**rplB (Large ribosomal subunit protein uL2), Akkermansia muciniphila [B2UMT7]**

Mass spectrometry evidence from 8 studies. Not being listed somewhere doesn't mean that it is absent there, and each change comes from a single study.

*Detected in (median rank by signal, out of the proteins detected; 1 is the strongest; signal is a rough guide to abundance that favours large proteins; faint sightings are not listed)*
* cultured cells; rank 24 of 1400 (6 studies, 14 to 73)
* feces (Mus musculus with Bacteroides caecimuris with Akkermansia muciniphila); rank 890 of 3900 (1 study)

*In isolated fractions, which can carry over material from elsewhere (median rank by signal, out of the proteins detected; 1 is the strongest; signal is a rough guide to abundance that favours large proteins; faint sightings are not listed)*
* cultured cells, extracellular vesicles; rank 42 of 1400 (2 studies, 26 to 57)

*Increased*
* added Akkermansia muciniphila vs Bacteroides caecimuris alone, in control mice [feces of gnotobiotic mice colonized with Bacteroides caecimuris]: quantified only in wild type, +Akkermansia (n=6)

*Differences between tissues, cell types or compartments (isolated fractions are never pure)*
* extracellular vesicles vs EV-free supernatant [secreted fractions of Akkermansia muciniphila culture medium]: 7.7x higher (n=3)